PA5406 (Cell division protein ZapB) in Pseudomonas aeruginosa

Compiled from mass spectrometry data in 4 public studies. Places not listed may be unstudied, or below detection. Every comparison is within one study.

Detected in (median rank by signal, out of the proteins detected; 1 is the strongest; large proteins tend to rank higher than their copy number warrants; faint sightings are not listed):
- cultured cells; #1900 of 3300 (3 studies, 490 to 2500)
- cultured cells (Pseudomonas aeruginosa with Pseudomonas phage phiKZ); #2100 of 3300 (1 study)

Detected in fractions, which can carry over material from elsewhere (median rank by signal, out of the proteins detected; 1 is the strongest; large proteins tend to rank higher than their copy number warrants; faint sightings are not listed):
- cultured cells, soluble fraction; #590 of 2200 (1 study)